**TG 16:1_33:2**

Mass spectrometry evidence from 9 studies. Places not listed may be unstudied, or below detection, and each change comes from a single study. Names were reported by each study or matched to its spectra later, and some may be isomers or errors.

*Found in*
blood plasma (Homo sapiens)	3 studies
blood serum (Homo sapiens)	1 study
umbilical cord blood plasma (Homo sapiens)	1 study
MCF-7 cells (Homo sapiens)	1 study
T-47D cells (Homo sapiens)	1 study
A549 cells (Homo sapiens)	1 study
bone marrow-derived macrophages (Mus musculus)	1 study
liver (Mus musculus)	1 study

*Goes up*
TLR2 ligand (48 h) vs no ligand, both preloaded with acetylated LDL [bone marrow-derived macrophages from male C57BL/6J mice]: 2.1× (n=4)
TLR3 ligand (48 h) vs no ligand, both preloaded with acetylated LDL [bone marrow-derived macrophages from male C57BL/6J mice]: 3.3× (n=4)
TLR4 ligand (48 h) vs no ligand, both preloaded with acetylated LDL [bone marrow-derived macrophages from male C57BL/6J mice]: 8.9× (n=4)
TLR7 ligand (48 h) vs no ligand, both preloaded with acetylated LDL [bone marrow-derived macrophages from male C57BL/6J mice]: 8.9× (n=4)
TLR9 ligand (48 h) vs no ligand, both preloaded with acetylated LDL [bone marrow-derived macrophages from male C57BL/6J mice]: 2.7× (n=4)

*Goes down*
giredestrant plus palbociclib (7 days) vs DMSO [human T-47D breast cancer cells]: 1.7× (n=4)